**Streptococcus gordonii DL1 metabolites with and without D-tagatose during growth on glucose**

D-tagatose is a rare ketohexose, the C-4 epimer of fructose, and has been proposed as an oral prebiotic. Streptococcus gordonii was grown aerobically at 37 °C in a chemically defined medium with 0.2% glucose, with or without 5% D-tagatose. Cells were then washed with water and their metabolites measured by GC-MS after methoximation and trimethylsilylation. In this species D-tagatose slows growth even when glucose is present.

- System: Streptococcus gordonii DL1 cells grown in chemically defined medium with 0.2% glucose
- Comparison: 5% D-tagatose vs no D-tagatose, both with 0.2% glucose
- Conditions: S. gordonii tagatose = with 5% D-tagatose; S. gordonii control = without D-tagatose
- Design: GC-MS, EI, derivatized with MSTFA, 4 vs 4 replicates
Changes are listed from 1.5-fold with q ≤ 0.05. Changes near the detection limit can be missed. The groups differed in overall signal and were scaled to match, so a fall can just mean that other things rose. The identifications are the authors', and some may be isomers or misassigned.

Of 126 compounds tested, 15 were higher and 33 lower in “S. gordonii tagatose” than in “S. gordonii control”.

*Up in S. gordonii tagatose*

| Compound | Factor |
| --- | --- |
| Isocitric acid | 120x |
| Citric acid | 8.7x |
| 2-Oxoglutaric acid | 6.2x |
| Fumaric acid | 3.9x |
| Urea | 3.7x |
| Arachidic acid | 3.4x |
| Maltose | 3.4x |
| Trehalose | 3.4x |
| Maltotetraose | 2.9x |
| Raffinose | 2.6x |
| Sucrose | 2.2x |
| Lactose | 2.2x |
| Sorbitol | 1.9x |
| Pentadecanoic acid | 1.8x |
| Cytosine | 1.8x |

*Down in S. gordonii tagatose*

| Metabolite | Factor |
| --- | --- |
| Orotic acid | 25x |
| Glutamine | 16x |
| Cysteine | 10x |
| Glutamic acid | 9.3x |
| N-Acetylglutamic acid | 6.9x |
| Pyroglutamic acid | 4.8x |
| 3-Phosphoglyceric acid | 3.6x |
| Uracil | 3.6x |
| Hypoxanthine | 3.6x |
| Phenylalanine | 3.3x |
| Cysteine sulfinic acid | 3.2x |
| Tryptophan | 3x |
| N-Acetylaspartic acid | 3x |
| Homocysteine | 2.9x |
| N-Acetylornithine | 2.8x |
| Alanylalanine | 2.6x |
| Mannitol | 2.4x |
| Ornithine | 2.4x |
| Citrulline | 2.3x |
| Lysine | 2.3x |
| 4-Hydroxybenzoic acid | 2.3x |
| Methionine sulfoxide | 2.2x |
| Citramalic acid | 2.2x |
| Threonine | 2.1x |
| Pantothenic acid | 2x |
| Histidine | 2x |
| Guanine | 2x |
| Nicotinic acid | 1.9x |
| Methionine | 1.8x |
| 2-Aminobutyric acid | 1.8x |
| Erythrose | 1.7x |
| Asparagine | 1.6x |
| Nicotinamide | 1.5x |

With D-tagatose, glutamine, glutamic acid, pyroglutamic acid and N-acetylglutamic acid all fall, as do orotic acid and uracil from pyrimidine synthesis. Citric acid, 2-oxoglutaric acid and fumaric acid rise, along with several disaccharides such as maltose and trehalose. Because the cells were only washed with water, residual extracellular tagatose may contribute to the sugar signals.